Sus scrofa RALBP1 associated Eps domain containing 2 (REPS2)

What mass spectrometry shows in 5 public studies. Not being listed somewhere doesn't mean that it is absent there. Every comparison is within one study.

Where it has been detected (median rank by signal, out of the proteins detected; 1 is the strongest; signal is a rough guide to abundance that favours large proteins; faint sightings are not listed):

granulosa cells — no. 2200 of 4300 (1 study)
cerebral cortex — no. 2500 of 4600 (1 study)
caudate nucleus — no. 2700 of 5100 (1 study)
pituitary gland — no. 3300 of 6400 (1 study)
anterior pituitary cells — no. 4000 of 6400 (1 study)
pancreas — no. 4000 of 6000 (1 study)